# Gallus gallus Timeless circadian regulator (TIMELESS)

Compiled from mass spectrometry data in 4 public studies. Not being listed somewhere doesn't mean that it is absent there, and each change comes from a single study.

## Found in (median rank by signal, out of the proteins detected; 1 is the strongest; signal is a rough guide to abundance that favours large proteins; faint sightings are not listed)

  midbrain  no. 1100 of 5800 (1 study)
  bursa of Fabricius (Gallus gallus with Reticuloendotheliosis virus)  no. 1700 of 5600 (1 study)
  DT40 cells  no. 1600 of 4100 (1 study)
  chondrogenic micromass culture  no. 3600 of 5900 (1 study)

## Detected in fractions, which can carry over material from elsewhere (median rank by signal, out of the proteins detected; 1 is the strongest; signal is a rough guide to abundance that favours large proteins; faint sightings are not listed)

  DT40 cells, chromatin  no. 450 of 4200 (1 study)

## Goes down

  day 15 vs day 1 of chondrogenic culture [chondrogenic micromass cultures from chicken embryonic limb bud chondroprogenitor cells]: 3× (n=3)
  day 6 vs day 1 of chondrogenic culture [chondrogenic micromass cultures from chicken embryonic limb bud chondroprogenitor cells]: 2.2× (n=3)